**Probable aspartyl aminopeptidase (LOC107932892), Gossypium hirsutum**

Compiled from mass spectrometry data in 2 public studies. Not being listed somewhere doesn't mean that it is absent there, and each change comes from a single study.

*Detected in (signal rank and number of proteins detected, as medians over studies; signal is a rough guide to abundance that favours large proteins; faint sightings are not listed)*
- pollen  #510 of 810 (1 study)
- pollen, tetrad stage  #1500 of 4400 (1 study)
- pollen, uninucleate microspore stage  #1500 of 4400 (1 study)
- mature pollen  #1600 of 4400 (1 study)
- pollen, binucleate microspore stage  #1800 of 4500 (1 study)
- anther  #1600 of 3100 (1 study)